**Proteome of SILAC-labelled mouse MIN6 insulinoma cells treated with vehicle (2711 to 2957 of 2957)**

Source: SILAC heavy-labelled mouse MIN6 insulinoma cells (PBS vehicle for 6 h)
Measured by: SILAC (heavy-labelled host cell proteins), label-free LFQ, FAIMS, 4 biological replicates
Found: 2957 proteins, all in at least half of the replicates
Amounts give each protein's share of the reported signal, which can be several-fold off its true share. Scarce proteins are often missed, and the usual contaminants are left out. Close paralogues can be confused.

| Gene | Name | Share (ppm) | Found in |
| --- | --- | --- | --- |
| Phactr4 | Phosphatase and actin regulator 4 | 10 | 4/4 |
| Itpr3 | Inositol 1,4,5-trisphosphate-gated calcium channel ITPR3 | 10 | 3/4 |
| Wdr90 | WD repeat-containing protein 90 | 10 | 3/4 |
| Mrpl22 | Large ribosomal subunit protein uL22m | 10 | 2/4 |
| Cr1l | Complement component receptor 1-like protein | 10 | 2/4 |
| Ptk2 | Focal adhesion kinase 1 | 10 | 3/4 |
| Scaf8 | SR-related and CTD-associated factor 8 | 10 | 2/4 |
| Fbxl8 | F-box/LRR-repeat protein 8 | 10 | 4/4 |
| Sptlc2 | Serine palmitoyltransferase 2 | 10 | 4/4 |
| Sin3a | Paired amphipathic helix protein Sin3a | 10 | 3/4 |
| Tp53bp1 | TP53-binding protein 1 | 10 | 2/4 |
| Nxf1 | Nuclear RNA export factor 1 | 10 | 2/4 |
| Wac | WW domain-containing adapter protein with coiled-coil | 9.9 | 4/4 |
| Taf6 | Transcription initiation factor TFIID subunit 6 | 9.9 | 4/4 |
| Sumf1 | Formylglycine-generating enzyme | 9.9 | 2/4 |
| Nip7 | 60S ribosome subunit biogenesis protein NIP7 homolog | 9.8 | 2/4 |
| Bloc1s4 | Biogenesis of lysosome-related organelles complex 1 subunit 4 | 9.8 | 4/4 |
| Gclm | Glutamate--cysteine ligase regulatory subunit | 9.8 | 2/4 |
| Rdh14 | Retinol dehydrogenase 14 | 9.7 | 2/4 |
| Pcnt | Pericentrin | 9.6 | 3/4 |
| Inpp4a | Inositol polyphosphate-4-phosphatase type I A | 9.5 | 2/4 |
| Nop14 | Nucleolar protein 14 | 9.5 | 4/4 |
| Mrpl47 | Large ribosomal subunit protein uL29m | 9.5 | 3/4 |
| Dock9 | Dedicator of cytokinesis protein 9 | 9.5 | 2/4 |
| Eif4g3 | Eukaryotic translation initiation factor 4 gamma 3 | 9.4 | 2/4 |
| Rpp40 | Ribonuclease P protein subunit p40 | 9.4 | 3/4 |
| Man1b1 | Endoplasmic reticulum mannosyl-oligosaccharide 1,2-alpha-mannosidase | 9.4 | 2/4 |
| Reps1 | RalBP1-associated Eps domain-containing protein 1 | 9.4 | 2/4 |
| Exosc2 | Exosome complex component RRP4 | 9.4 | 3/4 |
| Acsl4 | Long-chain-fatty-acid--CoA ligase 4 | 9.4 | 2/4 |
| Dcaf8 | DDB1- and CUL4-associated factor 8 | 9.3 | 2/4 |
| Cwf19l1 | CWF19-like protein 1 | 9.3 | 2/4 |
| Armc8 | Armadillo repeat-containing protein 8 | 9.3 | 2/4 |
| Dag1 | Dystroglycan 1 | 9.3 | 2/4 |
| Cstf3 | Cleavage stimulation factor subunit 3 | 9.3 | 2/4 |
| Kctd12 | BTB/POZ domain-containing protein KCTD12 | 9.3 | 2/4 |
| Spock1 | Testican-1 | 9.3 | 2/4 |
| Epg5 | Ectopic P granules protein 5 homolog | 9.3 | 3/4 |
| Itsn2 | Intersectin-2 | 9.3 | 3/4 |
| Pick1 | PRKCA-binding protein | 9.3 | 2/4 |
| Htatsf1 | 17S U2 SnRNP complex component HTATSF1 | 9.3 | 2/4 |
| Slc39a6 | Zinc transporter ZIP6 | 9.2 | 3/4 |
| Edc3 | Enhancer of mRNA-decapping protein 3 | 9.2 | 2/4 |
| Snta1 | Alpha-1-syntrophin | 9.2 | 3/4 |
| Slc26a2 | Sulfate transporter | 9.2 | 2/4 |
| Commd7 | COMM domain-containing protein 7 | 9.1 | 2/4 |
| Sms | Spermine synthase | 9.1 | 2/4 |
| Sez6l | Seizure 6-like protein | 9.1 | 2/4 |
| Polr2a | DNA-directed RNA polymerase II subunit RPB1 | 9 | 3/4 |
| Chkb | Choline/ethanolamine kinase | 9 | 2/4 |
| Virma | Protein virilizer homolog | 8.9 | 2/4 |
| Maea | E3 ubiquitin-protein transferase MAEA | 8.9 | 3/4 |
| Lrrfip2 | Leucine-rich repeat flightless-interacting protein 2 | 8.9 | 2/4 |
| Mrps18b | Small ribosomal subunit protein mS40 | 8.8 | 2/4 |
| Rdh12 | Retinol dehydrogenase 12 | 8.8 | 3/4 |
| Smarca2 | SWI/SNF-related matrix-associated actin-dependent regulator of chromatin subfamily A member 2 | 8.8 | 4/4 |
| Itpkb | Kinase | 8.7 | 2/4 |
| Cfap36 | Cilia- and flagella-associated protein 36 | 8.7 | 2/4 |
| Acadm | Medium-chain specific acyl-CoA dehydrogenase, mitochondrial | 8.6 | 2/4 |
| Loxl2 | Lysyl oxidase homolog 2 | 8.6 | 2/4 |
| Cpsf4 | Cleavage and polyadenylation specificity factor subunit 4 | 8.6 | 2/4 |
| Nrcam | Neuronal cell adhesion molecule | 8.6 | 4/4 |
| Rrp9 | U3 small nucleolar RNA-interacting protein 2 | 8.6 | 3/4 |
| Gatad2b | Transcriptional repressor p66-beta | 8.5 | 3/4 |
| Pgm2 | Phosphopentomutase | 8.5 | 2/4 |
| Prkra | Interferon-inducible double-stranded RNA-dependent protein kinase activator A | 8.5 | 2/4 |
| Dcps | m7GpppX diphosphatase | 8.5 | 2/4 |
| Tsc1 | Hamartin | 8.5 | 2/4 |
| Kin | DNA/RNA-binding protein KIN17 | 8.5 | 2/4 |
| Rnaset2 | Ribonuclease T2 | 8.5 | 3/4 |
| Thoc6 | THO complex subunit 6 homolog | 8.4 | 2/4 |
| Rngtt | mRNA-capping enzyme | 8.4 | 2/4 |
| Pdp2 | [Pyruvate dehydrogenase [acetyl-transferring]]-phosphatase 2, mitochondrial | 8.4 | 2/4 |
| H1f10 | H1 histone family, member X | 8.3 | 2/4 |
| Parn | Poly(A)-specific ribonuclease PARN | 8.2 | 2/4 |
| Stk32a/Stk32b | Serine/threonine-protein kinase 32A | 8.1 | 2/4 |
| Ankrd10 | Ankyrin repeat domain-containing protein 10 | 8.1 | 2/4 |
| Eif2b1 | Translation initiation factor eIF2B subunit alpha | 8 | 2/4 |
| Synj1 | Synaptojanin-1 | 8 | 2/4 |
| Zdhhc17 | Palmitoyltransferase ZDHHC17 | 7.9 | 2/4 |
| Atg5 | Autophagy protein 5 | 7.9 | 2/4 |
| Sap30 | Histone deacetylase complex subunit SAP30 | 7.9 | 2/4 |
| Ncapg2 | Condensin-2 complex subunit G2 | 7.8 | 2/4 |
| Baiap2 | BAR/IMD domain-containing adapter protein 2 | 7.8 | 2/4 |
| Ccdc51 | Mitochondrial potassium channel | 7.8 | 2/4 |
| Thumpd3 | tRNA (guanine(6)-N(2))-methyltransferase THUMP3 | 7.8 | 2/4 |
| Zmym2 | Zinc finger MYM-type protein 2 | 7.7 | 2/4 |
| Mmab | Corrinoid adenosyltransferase MMAB | 7.6 | 2/4 |
| Nvl | Nuclear valosin-containing protein-like | 7.6 | 2/4 |
| Ankrd17 | Ankyrin repeat domain-containing protein 17 | 7.6 | 3/4 |
| Xab2 | Pre-mRNA-splicing factor SYF1 | 7.6 | 2/4 |
| Epb41l1 | Band 4.1-like protein 1 | 7.6 | 3/4 |
| Adam9 | Disintegrin and metalloproteinase domain-containing protein 9 | 7.5 | 2/4 |
| Mtrf1l | Peptide chain release factor 1-like, mitochondrial | 7.5 | 3/4 |
| Tbrg4 | FAST kinase domain-containing protein 4 | 7.5 | 2/4 |
| St3gal1 | CMP-N-acetylneuraminate-beta-galactosamide-alpha-2,3-sialyltransferase 1 | 7.5 | 3/4 |
| Pdpk1 | 3-phosphoinositide-dependent protein kinase 1 | 7.5 | 2/4 |
| Rab33b | Ras-related protein Rab-33B | 7.5 | 2/4 |
| Htra2 | Serine protease HTRA2, mitochondrial | 7.5 | 3/4 |
| Kpna4 | Importin subunit alpha-3 | 7.4 | 2/4 |
| Slc30a8 | Proton-coupled zinc antiporter SLC30A8 | 7.4 | 2/4 |
| Rbm6 | RNA binding motif protein 6 | 7.4 | 2/4 |
| Inpp5f | Phosphatidylinositide phosphatase SAC2 | 7.3 | 2/4 |
| Fndc3b | Fibronectin type III domain-containing protein 3B | 7.3 | 2/4 |
| Wdr33 | pre-mRNA 3' end processing protein WDR33 | 7.2 | 2/4 |
| Paat | ATPase PAAT | 7.2 | 2/4 |
| Lims1 | LIM and senescent cell antigen-like-containing domain protein 1 | 7.2 | 2/4 |
| Grk2 | Beta-adrenergic receptor kinase 1 | 7.2 | 2/4 |
| Timm29 | Mitochondrial import inner membrane translocase subunit Tim29 | 7.2 | 2/4 |
| Napg | Gamma-soluble NSF attachment protein | 7.2 | 2/4 |
| Hap1 | Huntingtin-associated protein 1 | 7.2 | 2/4 |
| Ncaph2 | Condensin-2 complex subunit H2 | 7.2 | 2/4 |
| Shoc2 | Leucine-rich repeat protein SHOC-2 | 7.2 | 2/4 |
| Clptm1l | Lipid scramblase CLPTM1L | 7.2 | 2/4 |
| Kpna6 | Importin subunit alpha-7 | 7.1 | 2/4 |
| Stx17 | Syntaxin-17 | 7.1 | 2/4 |
| Ntm | Neurotrimin | 7.1 | 2/4 |
| Tmed1 | Transmembrane emp24 domain-containing protein 1 | 7.1 | 2/4 |
| Ttc13 | Tetratricopeptide repeat domain 13 | 7 | 2/4 |
| Nup37 | Nucleoporin Nup37 | 7 | 2/4 |
| Tcf4/Tcf12 | Transcription factor 4 | 7 | 2/4 |
| Tiprl | TIP41-like protein | 7 | 2/4 |
| Tsen34 | tRNA-splicing endonuclease subunit Sen34 | 6.9 | 2/4 |
| Atg7 | Ubiquitin-like modifier-activating enzyme ATG7 | 6.9 | 2/4 |
| Reep6 | Receptor expression-enhancing protein 6 | 6.9 | 2/4 |
| Rbm27 | RNA-binding protein 27 | 6.8 | 2/4 |
| Nr4a2 | Nuclear receptor subfamily 4 group A member 2 | 6.8 | 2/4 |
| Ddx50 | ATP-dependent RNA helicase DDX50 | 6.8 | 2/4 |
| Ccdc127 | Coiled-coil domain-containing protein 127 | 6.8 | 2/4 |
| Tefm | Transcription elongation factor, mitochondrial | 6.7 | 2/4 |
| Rusf1 | RUS family member 1 | 6.7 | 2/4 |
| Tacc1 | Transforming acidic coiled-coil-containing protein 1 | 6.7 | 2/4 |
| Nrm | Nurim | 6.7 | 2/4 |
| Nsmce4a | Non-structural maintenance of chromosomes element 4 | 6.7 | 2/4 |
| Guk1 | Guanylate kinase | 6.6 | 2/4 |
| Pigw | Glucosaminyl-phosphatidylinositol-acyltransferase PIGW | 6.6 | 3/4 |
| Slk | STE20-like serine/threonine-protein kinase | 6.6 | 2/4 |
| Pip4k2a | Phosphatidylinositol 5-phosphate 4-kinase type-2 alpha | 6.6 | 2/4 |
| Mrpl58 | Large ribosomal subunit protein mL62 | 6.5 | 2/4 |
| Nck1 | SH2/SH3 adapter protein Nck1 | 6.5 | 2/4 |
| Baiap2l1 | BAR/IMD domain-containing adapter protein 2-like 1 | 6.5 | 2/4 |
| Paox | Peroxisomal N(1)-acetyl-spermine/spermidine oxidase | 6.5 | 2/4 |
| Ndc1 | Nucleoporin NDC1 | 6.5 | 2/4 |
| Yif1a | Protein YIF1A | 6.5 | 2/4 |
| Anapc4 | Anaphase-promoting complex subunit 4 | 6.4 | 2/4 |
| Rpia | Ribose-5-phosphate isomerase | 6.4 | 2/4 |
| Ankrd46 | Ankyrin repeat domain-containing protein 46 | 6.3 | 2/4 |
| Gorab | RAB6-interacting golgin | 6.3 | 2/4 |
| Dars2 | Aspartate--tRNA ligase, mitochondrial | 6.3 | 2/4 |
| Mrpl9 | Large ribosomal subunit protein bL9m | 6.3 | 2/4 |
| Naa25 | N-alpha-acetyltransferase 25, NatB auxiliary subunit | 6.2 | 2/4 |
| Mrpl38 | Large ribosomal subunit protein mL38 | 6.2 | 2/4 |
| Mmgt1 | ER membrane protein complex subunit 5 | 6.2 | 2/4 |
| Sos1 | Son of sevenless homolog 1 | 6.1 | 2/4 |
| Rasa3 | Ras GTPase-activating protein 3 | 6 | 2/4 |
| Nup58 | Nucleoporin p58/p45 | 6 | 2/4 |
| Cdk5rap2 | CDK5 regulatory subunit-associated protein 2 | 5.9 | 2/4 |
| Rbmx2 | RNA-binding motif protein, X-linked 2 | 5.9 | 2/4 |
| Phf10 | PHD finger protein 10 | 5.9 | 2/4 |
| Dnajc24 | DnaJ homolog subfamily C member 24 | 5.8 | 2/4 |
| Papola | Poly(A) polymerase alpha | 5.8 | 2/4 |
| Rsf1 | Remodeling and spacing factor 1 | 5.8 | 2/4 |
| Siae | Sialate O-acetylesterase | 5.8 | 2/4 |
| Papss1 | Bifunctional 3'-phosphoadenosine 5'-phosphosulfate synthase 1 | 5.8 | 2/4 |
| Mpp7 | MAGUK p55 subfamily member 7 | 5.7 | 2/4 |
| Wdr75 | WD repeat-containing protein 75 | 5.7 | 2/4 |
| Kdm3a | Lysine-specific demethylase 3A | 5.7 | 2/4 |
| Mocs3 | Adenylyltransferase and sulfurtransferase MOCS3 | 5.7 | 2/4 |
| Stk24 | Serine/threonine-protein kinase 24 | 5.7 | 2/4 |
| Osbpl1a | Oxysterol-binding protein-related protein 1 | 5.7 | 2/4 |
| Washc2 | WASH complex subunit 2 | 5.7 | 2/4 |
| Clptm1 | Putative lipid scramblase CLPTM1 | 5.6 | 2/4 |
| Inpp1 | Inositol polyphosphate 1-phosphatase | 5.6 | 2/4 |
| Camsap2 | Calmodulin-regulated spectrin-associated protein 2 | 5.5 | 2/4 |
| Mettl13 | eEF1A lysine and N-terminal methyltransferase | 5.4 | 2/4 |
| Las1l | Ribosomal biogenesis protein LAS1L | 5.4 | 2/4 |
| Exoc6b | Exocyst complex component 6B | 5.4 | 2/4 |
| Igsf1 | Immunoglobulin superfamily member 1 | 5.4 | 2/4 |
| Pcbd2 | Pterin-4-alpha-carbinolamine dehydratase 2 | 5.4 | 2/4 |
| Cobll1 | Cordon-bleu protein-like 1 | 5.4 | 2/4 |
| Agpat1 | 1-acyl-sn-glycerol-3-phosphate acyltransferase alpha | 5.4 | 2/4 |
| Sin3b | Paired amphipathic helix protein Sin3b | 5.3 | 2/4 |
| Ube2j1 | Ubiquitin-conjugating enzyme E2 J1 | 5.3 | 2/4 |
| Ddx20 | Probable ATP-dependent RNA helicase DDX20 | 5.2 | 2/4 |
| Osbpl11 | Oxysterol-binding protein-related protein 11 | 5.2 | 2/4 |
| Smpd1 | Sphingomyelin phosphodiesterase | 5.2 | 2/4 |
| Hdhd3 | Haloacid dehalogenase-like hydrolase domain-containing protein 3 | 5.2 | 2/4 |
| Ada | Adenosine deaminase | 5.2 | 2/4 |
| Dcaf1 | DDB1- and CUL4-associated factor 1 | 5.2 | 2/4 |
| Spag7 | Sperm-associated antigen 7 | 5.1 | 2/4 |
| Pwp1 | Periodic tryptophan protein 1 homolog | 5.1 | 2/4 |
| Slc25a20 | Mitochondrial carnitine/acylcarnitine carrier protein | 5 | 2/4 |
| Cbll1 | E3 ubiquitin-protein ligase Hakai | 5 | 2/4 |
| Tom1 | Target of Myb1 membrane trafficking protein | 5 | 2/4 |
| Shc1 | SHC-transforming protein 1 | 5 | 2/4 |
| Plod1 | Procollagen-lysine,2-oxoglutarate 5-dioxygenase 1 | 5 | 2/4 |
| Vcpip1 | Deubiquitinating protein VCPIP1 | 4.9 | 2/4 |
| Rps6ka4 | Ribosomal protein S6 kinase alpha-4 | 4.9 | 2/4 |
| Ubr2 | E3 ubiquitin-protein ligase UBR2 | 4.9 | 2/4 |
| Yars2 | Tyrosine--tRNA ligase, mitochondrial | 4.9 | 2/4 |
| Ift25 | Intraflagellar transport protein 25 homolog | 4.9 | 2/4 |
| Ercc2 | General transcription and DNA repair factor IIH helicase subunit XPD | 4.8 | 2/4 |
| Polr2h | DNA-directed RNA polymerases I, II, and III subunit RPABC3 | 4.8 | 2/4 |
| B3glct | Beta-1,3-glucosyltransferase | 4.8 | 2/4 |
| Gtf3c1 | General transcription factor 3C polypeptide 1 | 4.8 | 2/4 |
| Grsf1 | G-rich sequence factor 1 | 4.8 | 2/4 |
| Ndufaf3 | NADH dehydrogenase [ubiquinone] 1 alpha subcomplex assembly factor 3 | 4.8 | 2/4 |
| Rela | Transcription factor p65 | 4.8 | 2/4 |
| Card19 | Caspase recruitment domain-containing protein 19 | 4.7 | 2/4 |
| Oxsm | 3-oxoacyl-[acyl-carrier-protein] synthase, mitochondrial | 4.7 | 2/4 |
| Yipf3 | Protein YIPF3 | 4.7 | 2/4 |
| Ppil2 | RING-type E3 ubiquitin-protein ligase PPIL2 | 4.6 | 2/4 |
| Naa16 | N-alpha-acetyltransferase 16, NatA auxiliary subunit | 4.3 | 2/4 |
| Lhpp | Phospholysine phosphohistidine inorganic pyrophosphate phosphatase | 4.3 | 2/4 |
| Ncor1 | Nuclear receptor corepressor 1 | 4.3 | 2/4 |
| Plcb4 | Phosphoinositide phospholipase C | 4.3 | 2/4 |
| Atl1 | Atlastin-1 | 4.2 | 2/4 |
| Jup | Junction plakoglobin | 4.2 | 2/4 |
| Tmppe | Transmembrane protein with metallophosphoesterase domain | 4.2 | 2/4 |
| Gm4782 |  | 4.1 | 2/4 |
| Gatad2a | Transcriptional repressor p66 alpha | 4.1 | 2/4 |
| Ano6 | Anoctamin-6 | 4 | 2/4 |
| Hemk2 | Methyltransferase HEMK2 | 4 | 2/4 |
| Sumf2 | Inactive C-alpha-formylglycine-generating enzyme 2 | 4 | 2/4 |
| Nacc1 | Nucleus accumbens-associated protein 1 | 4 | 2/4 |
| Alg11 | GDP-Man:Man(3)GlcNAc(2)-PP-Dol alpha-1,2-mannosyltransferase | 3.9 | 2/4 |
| Cul7 | Cullin-7 | 3.9 | 2/4 |
| Uvrag | UV radiation resistance-associated protein | 3.7 | 2/4 |
| Trmt5 | tRNA (guanine(37)-N(1))-methyltransferase | 3.7 | 2/4 |
| Ints4 | Integrator complex subunit 4 | 3.6 | 2/4 |
| Phactr1 | Phosphatase and actin regulator 1 | 3.5 | 2/4 |
| Mpdz | Multiple PDZ domain protein | 3.4 | 2/4 |
| Setd1a | Histone-lysine N-methyltransferase SETD1A | 3.4 | 2/4 |
| Dhx16 | Pre-mRNA-splicing factor ATP-dependent RNA helicase DHX16 | 3.4 | 2/4 |
| Psmg4 | Proteasome assembly chaperone 4 | 3.1 | 2/4 |
| Grip1 | Glutamate receptor-interacting protein 1 | 3.1 | 2/4 |
| Rdh13 | Retinol dehydrogenase 13 | 3 | 2/4 |
| Smarcal1 | SWI/SNF-related matrix-associated actin-dependent regulator of chromatin subfamily A-like protein 1 | 3 | 2/4 |
| Trmt6 | tRNA (adenine(58)-N(1))-methyltransferase non-catalytic subunit TRM6 | 2.8 | 2/4 |
| Ints10 | Integrator complex subunit 10 | 2.7 | 2/4 |
| Sco2 | Protein SCO2 homolog, mitochondrial | 2.5 | 2/4 |
| Cpn1 | Carboxypeptidase N catalytic chain | 2.4 | 2/4 |
| Chd2 | Chromodomain-helicase-DNA-binding protein 2 | 2.1 | 2/4 |
| Pop4 | Ribonuclease P protein subunit p29 | 1.9 | 2/4 |
| Rilpl1 | RILP-like protein 1 | 1.8 | 2/4 |
| Rpusd2 | Pseudouridylate synthase RPUSD2 | 1.7 | 2/4 |
| Rabep2 | Rab GTPase-binding effector protein 2 | 1.3 | 2/4 |